HVO_0508, Uncharacterized protein in Haloferax volcanii

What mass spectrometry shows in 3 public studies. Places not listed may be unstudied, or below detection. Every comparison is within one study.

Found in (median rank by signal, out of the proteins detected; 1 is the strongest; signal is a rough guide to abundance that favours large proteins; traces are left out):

* cultured cells [rank 390 of 2100 (2 studies, 260 to 530)]

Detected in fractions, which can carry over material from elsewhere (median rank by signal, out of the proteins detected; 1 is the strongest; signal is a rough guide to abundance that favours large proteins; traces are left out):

* cultured cells, membranes [rank 670 of 2200 (1 study)]

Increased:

* low iron vs normal iron — soluble fraction of Haloferax volcanii H119 cells grown in minimal medium — 3.2-fold (n=2)